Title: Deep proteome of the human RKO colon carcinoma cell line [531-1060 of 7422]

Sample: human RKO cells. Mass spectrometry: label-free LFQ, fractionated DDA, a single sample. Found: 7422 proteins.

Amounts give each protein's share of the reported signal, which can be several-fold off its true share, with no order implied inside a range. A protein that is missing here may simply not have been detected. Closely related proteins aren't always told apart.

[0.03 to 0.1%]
Gene	Protein name
ABCF2	ATP-binding cassette sub-family F member 2
ACAT1	Acetyl-CoA acetyltransferase, mitochondrial
ACIN1	Apoptotic chromatin condensation inducer 1
ACO2	Aconitate hydratase, mitochondrial
ACTR2	Actin-related protein 2
ADH5	Alcohol dehydrogenase class-3
AK2	Adenylate kinase 2, mitochondrial
AKR1A1	Aldo-keto reductase family 1 member A1
ALYREF	THO complex subunit 4
AP1B1	AP-1 complex subunit beta-1
ATP5F1C	ATP synthase F(1) complex subunit gamma, mitochondrial
ATXN2L	Ataxin-2-like protein
B4DH52	General transcription factor II-I
BAZ1B	Tyrosine-protein kinase BAZ1B
BOLA2	BolA-like protein 2
BTF3	Transcription factor BTF3
BUB3	Mitotic checkpoint protein BUB3
CALB2	Calretinin
CAPRIN1	Caprin-1
CDK1	Cyclin-dependent kinase 1
CHORDC1	Cysteine and histidine-rich domain-containing protein 1
CKAP5	Cytoskeleton-associated protein 5
CNDP2	Cytosolic non-specific dipeptidase
COPB2	Coatomer subunit beta'
COTL1	Coactosin-like protein
COX5A	Cytochrome c oxidase subunit 5A, mitochondrial
CTPS1	CTP synthase 1
CYB5R3	NADH-cytochrome b5 reductase 3
DCTN1	Dynactin subunit 1
DCTN2	Dynactin subunit 2
DDOST	Dolichyl-diphosphooligosaccharide--protein glycosyltransferase 48 kDa subunit
DDX46	Probable ATP-dependent RNA helicase DDX46
DECR1	2,4-dienoyl-CoA reductase [(3E)-enoyl-CoA-producing], mitochondrial
DEK	Protein DEK
DHX30	ATP-dependent RNA helicase DHX30
DIS3	Exosome complex exonuclease RRP44
DLST	Dihydrolipoyllysine-residue succinyltransferase component of 2-oxoglutarate dehydrogenase complex, mitochondrial
DNM1L	Dynamin-1-like protein
DSTN	Destrin
ECHS1	Enoyl-CoA hydratase, mitochondrial
EFHD2	EF-hand domain-containing protein D2
EHD1	EH domain-containing protein 1
EIF3G	Eukaryotic translation initiation factor 3 subunit G
EIF4G2	Eukaryotic translation initiation factor 4 gamma 2
EIF5	Eukaryotic translation initiation factor 5
ELAVL1	ELAV-like protein 1
FAM120A	Constitutive coactivator of PPAR-gamma-like protein 1
FARSA	Phenylalanine--tRNA ligase alpha subunit
FEN1	Flap endonuclease 1
FUBP3	Far upstream element-binding protein 3
FUS	RNA-binding protein FUS
G3BP2	Ras GTPase-activating protein-binding protein 2
G6PD	Glucose-6-phosphate 1-dehydrogenase
GLO1	Lactoylglutathione lyase
GSPT1	Eukaryotic peptide chain release factor GTP-binding subunit ERF3A
GSS	Glutathione synthetase
H3-7	Histone H3-7
HCFC1	Host cell factor 1
HDAC1	Histone deacetylase 1
HEATR1	HEAT repeat-containing protein 1
HK2	Hexokinase-2
HLA-A	HLA class I histocompatibility antigen, A alpha chain
HMGB2	High mobility group protein B2
HNRNPUL2	Heterogeneous nuclear ribonucleoprotein U-like protein 2
HPRT1	Hypoxanthine-guanine phosphoribosyltransferase
HSD17B10	3-hydroxyacyl-CoA dehydrogenase type-2
IDH1	Isocitrate dehydrogenase [NADP] cytoplasmic
ITPR3	Inositol 1,4,5-trisphosphate-gated calcium channel ITPR3
JPT1	Jupiter microtubule associated homolog 1
KPNA2	Importin subunit alpha-1
LASP1	LIM and SH3 domain protein 1
LETM1	Mitochondrial proton/calcium exchanger protein
LONP1	Lon protease homolog, mitochondrial
LUC7L2	Luc7-like protein
MACF1	Microtubule actin crosslinking factor 1
MAPK1	Mitogen-activated protein kinase 1
ME2	NAD-dependent malic enzyme, mitochondrial
MSN	Moesin
NAT10	RNA cytidine acetyltransferase
NCBP1	Nuclear cap-binding protein subunit 1
NIBAN2	Protein Niban 2
NUDT21	Cleavage and polyadenylation specificity factor subunit 5
NUP205	Nuclear pore complex protein Nup205
NUP214	Nuclear pore complex protein Nup214
OAT	Ornithine aminotransferase, mitochondrial
PAFAH1B3	Platelet-activating factor acetylhydrolase IB subunit alpha1
PDCD11	Protein RRP5 homolog
PFKP	ATP-dependent 6-phosphofructokinase, platelet type
PGRMC1	Membrane-associated progesterone receptor component 1
PLIN3	Perilipin-3
PLS3	Plastin-3
PMPCA	Mitochondrial-processing peptidase subunit alpha
POP1	Ribonucleases P/MRP protein subunit POP1
PPID	Peptidyl-prolyl cis-trans isomerase D
PPM1G	Protein phosphatase 1G
PPP2CA	Serine/threonine-protein phosphatase 2A catalytic subunit alpha isoform
PRDX5	Peroxiredoxin-5, mitochondrial
PRMT1	Protein arginine N-methyltransferase 1
PRPF19	Pre-mRNA-processing factor 19
PRPS2	Ribose-phosphate pyrophosphokinase 2
PRRC2C	Protein PRRC2C
PSMC3	26S proteasome regulatory subunit 6A
PSMC6	26S proteasome regulatory subunit 10B
PSMD6	26S proteasome non-ATPase regulatory subunit 6
PUF60	Poly(U)-binding-splicing factor PUF60
PYGB	Glycogen phosphorylase, brain form
Q59EC0	Double-stranded RNA-specific adenosine deaminase
RAB14	Ras-related protein Rab-14
RBM12	RNA-binding protein 12
RBM39	RNA-binding protein 39
RHOA	Transforming protein RhoA
RPL21	Large ribosomal subunit protein eL21
RPL22L1	Ribosomal protein eL22-like
RPL30	Large ribosomal subunit protein eL30
RPL35	Large ribosomal subunit protein uL29
RPN2	Dolichyl-diphosphooligosaccharide--protein glycosyltransferase subunit 2
RRP12	RRP12-like protein
RTRAF	RNA transcription, translation and transport factor protein
SARS1	Serine--tRNA ligase, cytoplasmic
SEC16A	Protein transport protein sec16
SEPTIN2	Septin-2
SEPTIN7	Septin-7
SF3A3	Splicing factor 3A subunit 3
SH3BGRL3	SH3 domain-binding glutamic acid-rich-like protein 3
SKP1	S-phase kinase-associated protein 1
SLC25A3	Solute carrier family 25 member 3
SMC1A	Structural maintenance of chromosomes protein 1A
SMC2	Structural maintenance of chromosomes protein 2
SMC3	Structural maintenance of chromosomes protein 3
SNU13	NHP2-like protein 1
SRSF9	Serine/arginine-rich splicing factor 9
STOML2	Stomatin-like protein 2, mitochondrial
SUGT1	Protein SGT1 homolog
TPP2	Tripeptidyl-peptidase 2
TRIP6	Thyroid receptor-interacting protein 6
TWF2	Twinfilin-2
TXLNA	Alpha-taxilin
TXNL1	Thioredoxin-like protein 1
UBA6	Ubiquitin-like modifier-activating enzyme 6
UQCRC1	Cytochrome b-c1 complex subunit 1, mitochondrial
UQCRC2	Cytochrome b-c1 complex subunit 2, mitochondrial
VAT1	Synaptic vesicle membrane protein VAT-1 homolog
VDAC3	Non-selective voltage-gated ion channel VDAC3
WARS1	Tryptophan--tRNA ligase, cytoplasmic
XRN2	5'-3' exoribonuclease 2
YWHAG	14-3-3 protein gamma

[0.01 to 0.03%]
Gene	Description
A0A1W2PNV4	Actin-related protein 2/3 complex subunit 1A
A0A384MDZ8	Alpha-aminoadipic semialdehyde dehydrogenase
A0A384MTJ7	aldehyde dehydrogenase (NAD(+))
ABCF1	ATP-binding cassette sub-family F member 1
ACAA2	3-ketoacyl-CoA thiolase, mitochondrial
ACADVL	Very long-chain specific acyl-CoA dehydrogenase, mitochondrial
ACAT2	Acetyl-CoA acetyltransferase, cytosolic
ACOT7	Cytosolic acyl coenzyme A thioester hydrolase
ACTR1A	Alpha-centractin
ADSS2	Adenylosuccinate synthetase isozyme 2
AIFM1	Apoptosis-inducing factor 1, mitochondrial
AIMP1	Aminoacyl tRNA synthase complex-interacting multifunctional protein 1
AIMP2	Aminoacyl tRNA synthase complex-interacting multifunctional protein 2
AK4	Adenylate kinase 4, mitochondrial
ALDH9A1	4-trimethylaminobutyraldehyde dehydrogenase
ALDOC	Fructose-bisphosphate aldolase C
ANXA11	Annexin
ANXA7	Annexin A7
AP2B1	AP-2 complex subunit beta
APEH	Acylamino-acid-releasing enzyme
APMAP	Adipocyte plasma membrane-associated protein
ARCN1	Coatomer subunit delta
ARF4	ADP-ribosylation factor 4
ARPC3	Actin-related protein 2/3 complex subunit 3
ARPC4	Actin-related protein 2/3 complex subunit 4
ASNS	Asparagine synthetase [glutamine-hydrolyzing]
ASPH	Aspartyl/asparaginyl beta-hydroxylase
ATAD3A	ATPase family AAA domain-containing protein 3A
ATL3	Atlastin-3
ATP1B3	Sodium/potassium-transporting ATPase subunit beta-3
ATP5F1D	ATP synthase F(1) complex subunit delta, mitochondrial
ATP5PB	ATP synthase peripheral stalk subunit b, mitochondrial
ATP5PD	ATP synthase peripheral stalk subunit d, mitochondrial
ATP5PO	ATP synthase peripheral stalk subunit OSCP, mitochondrial
ATP6V1A	V-type proton ATPase catalytic subunit A
ATP6V1B2	V-type proton ATPase subunit B, brain isoform
ATP6V1C1	V-type proton ATPase subunit C 1
B4DLN1	Mitochondrial dicarboxylate carrier
BAG2	BAG family molecular chaperone regulator 2
BAG3	BAG family molecular chaperone regulator 3
BAG6	Large proline-rich protein BAG6
BAZ1A	Bromodomain adjacent to zinc finger domain protein 1A
BCAP31	B-cell receptor-associated protein 31
BCCIP	BRCA2 and CDKN1A-interacting protein
BCLAF1	Bcl-2-associated transcription factor 1
BLVRA	Biliverdin reductase A
BLVRB	Flavin reductase (NADPH)
BRIX1	Ribosome biogenesis protein BRX1 homolog
BZW1	eIF5-mimic protein 2
C2CD2	C2 domain-containing protein 2
CAPN1	Calpain-1 catalytic subunit
CAPNS1	Calpain small subunit 1
CAPZA2	F-actin-capping protein subunit alpha-2
CAST	Calpastatin
CD44	CD44 antigen
CDC42	Cell division control protein 42 homolog
CDC5L	Cell division cycle 5-like protein
CDK12	Cyclin-dependent kinase 12
CHCHD3	MICOS complex subunit MIC19
CIP29	CIP29 protein
CKAP4	Cytoskeleton-associated protein 4
CLIC4	Chloride intracellular channel protein 4
CLINT1	Clathrin interactor 1 isoform 2
CLIP1	CAP-Gly domain-containing linker protein 1
CLTA	Clathrin light chain A
CMPK1	UMP-CMP kinase
CNBP	CCHC-type zinc finger nucleic acid binding protein
CNN3	Calponin-3
CNOT1	CCR4-NOT transcription complex subunit 1
COPE	Coatomer subunit epsilon
COPS2	COP9 signalosome complex subunit 2
COPS4	COP9 signalosome complex subunit 4
CORO1B	Coronin-1B
COX5B	Cytochrome c oxidase subunit 5B, mitochondrial
COX6C	Cytochrome c oxidase subunit 6C
CPNE1	Copine-1
CPOX	Oxygen-dependent coproporphyrinogen-III oxidase, mitochondrial
CPSF6	Cleavage and polyadenylation specificity factor subunit 6
CRKL	Crk-like protein
CRYZ	Quinone oxidoreductase
CSNK2B	Casein kinase II subunit beta
CSRP1	Cysteine and glycine-rich protein 1
CTNND1	Catenin delta-1
CUL1	Cullin-1
CYFIP1	Cytoplasmic FMR1-interacting protein 1
CYRIB	CYFIP-related Rac1 interactor B
DBI	Acyl-CoA-binding protein
DDAH1	N(G),N(G)-dimethylarginine dimethylaminohydrolase 1
DDT/DDTL	D-dopachrome decarboxylase
DDX18	ATP-dependent RNA helicase DDX18
DDX19A	ATP-dependent RNA helicase DDX19A
DDX23	Probable ATP-dependent RNA helicase DDX23
DDX24	ATP-dependent RNA helicase DDX24
DDX42	ATP-dependent RNA helicase DDX42
DIAPH1	Protein diaphanous homolog 1
DKC1	H/ACA ribonucleoprotein complex subunit DKC1
DKFZp686P17171	Uncharacterized protein DKFZp686P17171
DNAJA2	DnaJ homolog subfamily A member 2
DNAJC7	DnaJ homolog subfamily C member 7
DNAJC8	DnaJ homolog subfamily C member 8
DNM2	Dynamin-2
DPP3	Dipeptidyl peptidase 3
DPYSL2	Dihydropyrimidinase-related protein 2
DRG1	Developmentally-regulated GTP-binding protein 1
DTYMK	Thymidylate kinase
DYNC1I2	Cytoplasmic dynein 1 intermediate chain 2
DYNC1LI1	Cytoplasmic dynein 1 light intermediate chain 1
DYNLL1	Dynein light chain 1, cytoplasmic
EBNA1BP2	Probable rRNA-processing protein EBP2
ECH1	Delta(3,5)-Delta(2,4)-dienoyl-CoA isomerase, mitochondrial
EDC4	Enhancer of mRNA-decapping protein 4
EDF1	Endothelial differentiation-related factor 1
EEA1	Early endosome antigen 1
EIF1	Eukaryotic translation initiation factor 1
EIF1AX	Eukaryotic translation initiation factor 1A, X-chromosomal
EIF2A	Eukaryotic translation initiation factor 2A
EIF3H	Eukaryotic translation initiation factor 3 subunit H
EIF3J	Eukaryotic translation initiation factor 3 subunit J
EIF3K	Eukaryotic translation initiation factor 3 subunit K
EIF3M	Eukaryotic translation initiation factor 3 subunit M
EIF4E	Eukaryotic translation initiation factor 4E
ELP1	Elongator complex protein 1
EMD	Emerin
EML4	Echinoderm microtubule-associated protein-like 4
ENO2	Gamma-enolase
EPHA2	Ephrin type-A receptor 2
ERO1A	ERO1-like protein alpha
ERP29	Endoplasmic reticulum resident protein 29
ESD	S-formylglutathione hydrolase
ETFA	Electron transfer flavoprotein subunit alpha, mitochondrial
ETFB	Electron transfer flavoprotein subunit beta
EXOSC10	Exosome complex component 10
FAM83H	Protein FAM83H
FAU	Ubiquitin-like FUBI-ribosomal protein eS30 fusion protein
FHL2	Four and a half LIM domains protein 2
FKBP1A	Peptidyl-prolyl cis-trans isomerase FKBP1A
FKBP3	Peptidyl-prolyl cis-trans isomerase FKBP3
FTSJ3	pre-rRNA 2'-O-ribose RNA methyltransferase FTSJ3
GAPVD1	GTPase-activating protein and VPS9 domain-containing protein 1
GET3	ATPase GET3
GLOD4	
GLS	Glutaminase kidney isoform, mitochondrial
GNAI2	Guanine nucleotide-binding protein G(i) subunit alpha-2
GNAS	Guanine nucleotide-binding protein G(s) subunit alpha isoforms short
GNL3	Guanine nucleotide-binding protein-like 3
GOLGB1	Golgin subfamily B member 1
GOT1	Aspartate aminotransferase, cytoplasmic
GPD2	Glycerol-3-phosphate dehydrogenase, mitochondrial
GRB2	Growth factor receptor-bound protein 2
GRPEL1	GrpE protein homolog 1, mitochondrial
GRSF1	G-rich sequence factor 1
GSR	Glutathione reductase, mitochondrial
GTF3C1	General transcription factor 3C polypeptide 1
H0YC42	Tumor protein D52
H2AC21	Histone H2A type 2-B
HECTD1	E3 ubiquitin-protein ligase HECTD1
HM13	Signal peptide peptidase
HNRNPH3	Heterogeneous nuclear ribonucleoprotein H3
HNRNPUL1	Heterogeneous nuclear ribonucleoprotein U-like protein 1
HP1BP3	Heterochromatin protein 1-binding protein 3
HPCAL1	Hippocalcin-like protein 1
HSD17B4	Peroxisomal multifunctional enzyme type 2
HSP90AB2P	Putative heat shock protein HSP 90-beta 2
IDH3A	Isocitrate dehydrogenase [NAD] subunit alpha, mitochondrial
IDH3B	Isocitrate dehydrogenase [NAD] subunit beta, mitochondrial
IMPDH1	Inosine-5'-monophosphate dehydrogenase 1
ISG15	Ubiquitin-like protein ISG15
KLC1	Kinesin light chain 1
KPNA1	Importin subunit alpha-5
KRAS	GTPase KRas
KRR1	KRR1 small subunit processome component homolog
LAMP1	Lysosome-associated membrane glycoprotein 1
LMAN2	Vesicular integral-membrane protein VIP36
LRPAP1	Alpha-2-macroglobulin receptor-associated protein
LRRC47	Leucine-rich repeat-containing protein 47
LRRFIP1	Leucine rich repeat (In FLII) interacting protein 1, isoform CRA_c
LYAR	Cell growth-regulating nucleolar protein
MAGOH	Protein mago nashi homolog
MANF	Mesencephalic astrocyte-derived neurotrophic factor
MARCKSL1	MARCKS-related protein
MAT2B	Methionine adenosyltransferase 2 subunit beta
MDN1	Midasin
METAP1	Methionine aminopeptidase 1
MEX3D	RNA-binding protein MEX3D
MOV10	Helicase MOV-10
MSH6	DNA mismatch repair protein Msh6
MT-CO2	Cytochrome c oxidase subunit 2
MTA2	Metastasis-associated protein MTA2
MTCH2	Mitochondrial carrier homolog 2
MTHFD1L	Monofunctional C1-tetrahydrofolate synthase, mitochondrial
MTPN	Myotrophin
MTREX	Exosome RNA helicase MTR4
MYO1B	Unconventional myosin-Ib
MYO1C	Unconventional myosin-Ic
NAA10	N-alpha-acetyltransferase 10
NAA50	N-alpha-acetyltransferase 50
NANS	N-acetylneuraminate-9-phosphate synthase
NAP1L4	Nucleosome assembly protein 1-like 4
NCAPD2	Condensin complex subunit 1
NDUFS1	NADH-ubiquinone oxidoreductase 75 kDa subunit, mitochondrial
NDUFS2	NADH dehydrogenase [ubiquinone] iron-sulfur protein 2, mitochondrial
NHERF1	Na(+)/H(+) exchange regulatory cofactor NHE-RF1
NME1	Nucleoside diphosphate kinase A
NOLC1	Nucleolar and coiled-body phosphoprotein 1
NOMO1	BOS complex subunit NOMO1
NPLOC4	Nuclear protein localization protein 4 homolog
NRDC	Nardilysin
NSF	Vesicle-fusing ATPase
NUDCD1	NudC domain-containing protein 1
NUP155	Nuclear pore complex protein Nup155
NUP50	Nuclear pore complex protein Nup50
NUP98	Nuclear pore complex protein Nup98-Nup96
NUTF2	Nuclear transport factor 2
OCIAD2	OCIA domain-containing protein 2
OGFR	OGFR protein
OGT	UDP-N-acetylglucosamine--peptide N-acetylglucosaminyltransferase 110 kDa subunit
OPA1	Dynamin-like GTPase OPA1, mitochondrial
OPLAH	5-oxoprolinase
OXCT1	Succinyl-CoA:3-ketoacid coenzyme A transferase 1, mitochondrial
PABPN1	Polyadenylate-binding protein 2
PAFAH1B1	Platelet-activating factor acetylhydrolase IB subunit beta
PBK	Lymphokine-activated killer T-cell-originated protein kinase
PCBD1	Pterin-4-alpha-carbinolamine dehydratase
PCMT1	Protein-L-isoaspartate(D-aspartate) O-methyltransferase
PDAP1	28 kDa heat- and acid-stable phosphoprotein
PDCD5	Programmed cell death protein 5
PDE12	2',5'-phosphodiesterase 12
PDHA1	Pyruvate dehydrogenase E1 component subunit alpha, somatic form, mitochondrial
PDHB	Pyruvate dehydrogenase E1 component subunit beta, mitochondrial
PDS5A	Sister chromatid cohesion protein PDS5 homolog A
PDS5B	Sister chromatid cohesion protein PDS5 homolog B
PES1	Pescadillo homolog
PFDN2	Prefoldin subunit 2
PFDN6	Prefoldin subunit 6
PGAM5	Serine/threonine-protein phosphatase PGAM5, mitochondrial
PGM2	Phosphopentomutase
PITPNB	Phosphatidylinositol transfer protein beta isoform
PITRM1	Presequence protease, mitochondrial
PLAA	Phospholipase A-2-activating protein
PLCG1	Phosphoinositide phospholipase C
PMPCB	Mitochondrial-processing peptidase subunit beta
PNN	Pinin
PNPT1	Polyribonucleotide nucleotidyltransferase 1, mitochondrial
POLR2A	DNA-directed RNA polymerase II subunit RPB1
POLR2B	DNA-directed RNA polymerase II subunit RPB2
POR	NADPH--cytochrome P450 reductase
PPAT	Amidophosphoribosyltransferase
PPP2R2A	Serine/threonine-protein phosphatase 2A 55 kDa regulatory subunit B alpha isoform
PPP6R3	Serine/threonine-protein phosphatase 6 regulatory subunit 3
PRMT5	Protein arginine N-methyltransferase 5
PRPF4	U4/U6 small nuclear ribonucleoprotein Prp4
PRPF40A	Pre-mRNA-processing factor 40 homolog A
PRPF6	Pre-mRNA-processing factor 6
PRPS1	Ribose-phosphate pyrophosphokinase 1
PSAP	Prosaposin
PSAT1	Phosphoserine aminotransferase
PSIP1	PC4 and SFRS1-interacting protein
PSMA4	Proteasome subunit alpha type-4
PSMB2	Proteasome subunit beta type-2
PSMB3	Proteasome subunit beta type-3
PSMB7	Proteasome subunit beta type-7
PSMD12	26S proteasome non-ATPase regulatory subunit 12
PSMD4	26S proteasome non-ATPase regulatory subunit 4
PSMD7	26S proteasome non-ATPase regulatory subunit 7
PSMD8	26S proteasome non-ATPase regulatory subunit 8
PSME2	Proteasome activator complex subunit 2
PSPC1	Paraspeckle component 1
PTPN1	Tyrosine-protein phosphatase non-receptor type 1
PTPN11	Tyrosine-protein phosphatase non-receptor type 11
PXN	Paxillin
PYCR1	Pyrroline-5-carboxylate reductase 1, mitochondrial
RAB2A	Ras-related protein Rab-2A
RAC1	Ras-related C3 botulinum toxin substrate 1
RAP1B/RAP1BL	Ras-related protein Rap-1b
RBM25	RNA-binding protein 25
RBM28	RNA-binding protein 28
RBM4	RNA-binding protein 4
RCC2	Protein RCC2
RCN1	Reticulocalbin-1
RECQL	ATP-dependent DNA helicase Q1
RELA	Transcription factor p65
RPL22	Large ribosomal subunit protein eL22
RPL36	Large ribosomal subunit protein eL36
RPL36AL	Ribosomal protein eL42-like
RPL38	Large ribosomal subunit protein eL38
RPS10	Small ribosomal subunit protein eS10
RPS15	Small ribosomal subunit protein uS19
RPS29	Small ribosomal subunit protein uS14
RRM1	Ribonucleoside-diphosphate reductase large subunit
RRM2	Ribonucleoside-diphosphate reductase subunit M2
RRP1	Ribosomal RNA processing protein 1 homolog A
RRP1B	Ribosomal RNA processing protein 1 homolog B
RRS1	Ribosome biogenesis regulatory protein homolog
SAMHD1	Deoxynucleoside triphosphate triphosphohydrolase SAMHD1
SAR1A	Small COPII coat GTPase SAR1A
SART3	Spliceosome associated factor 3, U4/U6 recycling protein
SBDS	Ribosome maturation protein SBDS
SCP2	Sterol carrier protein 2
SCRIB	Protein scribble homolog
SDHA	Succinate dehydrogenase [ubiquinone] flavoprotein subunit, mitochondrial
SEC61A1	Protein transport protein Sec61 subunit alpha isoform 1
SEPT9	SEPT9 protein
SEPTIN11	Septin-11
SERPINB6	Serpin B6
SF3B5	Splicing factor 3B subunit 5
SGTA	Small glutamine-rich tetratricopeptide repeat-containing protein alpha
SLC1A5	Neutral amino acid transporter B(0)
SLC35F3	Solute carrier family 35 member F3
SLIRP	SRA stem-loop-interacting RNA-binding protein, mitochondrial
SMARCC2	SWI/SNF complex subunit SMARCC2
SMCHD1	Structural maintenance of chromosomes flexible hinge domain-containing protein 1
SMS	Spermine synthase
SMTN	Smoothelin
SNRNP40	U5 small nuclear ribonucleoprotein 40 kDa protein
SNRPA1	U2 small nuclear ribonucleoprotein A'
SNRPB/SNRPN	Small nuclear ribonucleoprotein-associated proteins B and B'
SNRPB2	U2 small nuclear ribonucleoprotein B''
SNRPD1	Small nuclear ribonucleoprotein Sm D1
SNRPD3	Small nuclear ribonucleoprotein Sm D3
SNRPG/SNRPGP15	Small nuclear ribonucleoprotein G
SON	Protein SON
SORD	Sorbitol dehydrogenase
SPR	Sepiapterin reductase
SPRY4	Protein sprouty homolog 4
SRI	Sorcin
SRM	Spermidine synthase
SRP14	Signal recognition particle 14 kDa protein
SRP54	Signal recognition particle subunit SRP54
SRP68	Signal recognition particle subunit SRP68
SRP9	Signal recognition particle 9 kDa protein
SRPRB	Signal recognition particle receptor subunit beta
SSR4	Translocon-associated protein subunit delta
STUB1	E3 ubiquitin-protein ligase CHIP
SUB1	Activated RNA polymerase II transcriptional coactivator p15
SUMO2	Small ubiquitin-related modifier 2
SUPT6H	Transcription elongation factor SPT6
TAF15	TATA-binding protein-associated factor 2N
TAGLN2	Transgelin-2
TBL3	Transducin beta-like protein 3
TBRG4	FAST kinase domain-containing protein 4
TCERG1	Transcription elongation regulator 1
TECR	Very-long-chain enoyl-CoA reductase
TJP1	Tight junction protein 1
TMED10	Transmembrane emp24 domain-containing protein 10
TMEM43	Transmembrane protein 43
TMSB4X	Thymosin beta-4
TMX1	Thioredoxin-related transmembrane protein 1
TNPO3	Transportin-3
TOMM70	Mitochondrial import receptor subunit TOM70
TOP2A	DNA topoisomerase 2-alpha
TRA2B	Transformer-2 protein homolog beta
TRMT10C	tRNA methyltransferase 10 homolog C
TSFM	Elongation factor Ts, mitochondrial
TSN	Translin
TSR1	Pre-rRNA-processing protein TSR1 homolog
TTLL12	Tubulin--tyrosine ligase-like protein 12
TUBB2B	Tubulin beta-2B chain
TWF1	Twinfilin-1
TXNRD1	Thioredoxin reductase 1, cytoplasmic
TYMS	Thymidylate synthase
U2SURP	U2 snRNP-associated SURP motif-containing protein
UBAP2L	Ubiquitin-associated protein 2-like
UBE2I	SUMO-conjugating enzyme UBC9
UBE2K	Ubiquitin-conjugating enzyme E2 K
UBE2M	NEDD8-conjugating enzyme Ubc12
UBQLN1	Ubiquilin-1
UBXN1	UBX domain-containing protein 1
UGDH	UDP-glucose 6-dehydrogenase
UMPS	Uridine 5'-monophosphate synthase
UQCRB	Cytochrome b-c1 complex subunit 7
UQCRFS1/UQCRFS1P1	Cytochrome b-c1 complex subunit Rieske, mitochondrial
USO1	General vesicular transport factor p115
USP9X	Ubiquitin carboxyl-terminal hydrolase 9X
UTP20	Small subunit processome component 20 homolog
VAPA	Vesicle-associated membrane protein-associated protein A
VASP	Vasodilator-stimulated phosphoprotein
VPS35	Vacuolar protein sorting-associated protein 35
XPO5	Exportin-5
YBX3	Y-box-binding protein 3
YTHDF3	YTH domain-containing family protein 3
YWHAH	14-3-3 protein eta
ZC3H15	Zinc finger CCCH domain-containing protein 15
ZC3HAV1	Zinc finger CCCH-type containing, antiviral 1
ZNF207	BUB3-interacting and GLEBS motif-containing protein ZNF207